## Danio rerio kpnb1 – Importin subunit beta-1

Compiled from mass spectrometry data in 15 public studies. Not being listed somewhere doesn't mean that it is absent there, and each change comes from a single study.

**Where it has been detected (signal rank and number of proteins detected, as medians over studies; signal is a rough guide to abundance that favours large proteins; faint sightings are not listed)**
• PAC2 cells: #110 of 6400 (1 study)
• testis: #150 of 1100 (1 study)
• gastrointestinal tract: #200 of 1700 (1 study)
• embryo: #280 of 2700 (2 studies, 150 to 410)
• sperm: #490 of 4700 (1 study)
• atrium: #680 of 5300 (1 study)
• eye: #540 of 2700 (1 study)
• larval trunk: #830 of 5700 (1 study)
• ventricle: #820 of 5000 (1 study)
• endothelial cells: #560 of 2000 (1 study)
• heart: #520 of 1200 (1 study)
• liver: #1100 of 5200 (1 study)
• larva: #610 of 1300 (1 study)
• heart atrium: #570 of 830 (1 study)

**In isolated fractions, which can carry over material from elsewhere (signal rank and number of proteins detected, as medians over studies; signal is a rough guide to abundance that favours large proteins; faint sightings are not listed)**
• lens, cortex: #300 of 1600 (1 study)
• lens, nucleus: #320 of 1500 (1 study)

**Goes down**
• day 28 (late stationary phase) vs day 4 (early exponential phase) [zebrafish PAC2 embryonic cell line cultured cells]: 1.6x (n=3)